== Small ribosomal subunit protein uS10 (rpsJ) in Francisella tularensis ==

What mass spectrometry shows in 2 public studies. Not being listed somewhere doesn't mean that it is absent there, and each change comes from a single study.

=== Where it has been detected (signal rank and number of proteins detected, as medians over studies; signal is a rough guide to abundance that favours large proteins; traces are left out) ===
* cultured cells	rank 20 of 1300 (1 study)

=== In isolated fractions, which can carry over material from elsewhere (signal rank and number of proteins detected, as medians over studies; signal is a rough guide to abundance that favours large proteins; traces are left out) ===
* cultured cells, membranes	rank 64 of 1100 (1 study)

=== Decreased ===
* membrane-enriched fraction of Francisella tularensis subsp. novicida U112 cultures | lpxD1 null mutant vs wild type, both at 21 °C | 2.3x (n=3)
* membrane-enriched fraction of Francisella tularensis subsp. novicida U112 cultures | lpxD1 null mutant vs wild type, both at 25 °C | 1.8x (n=3)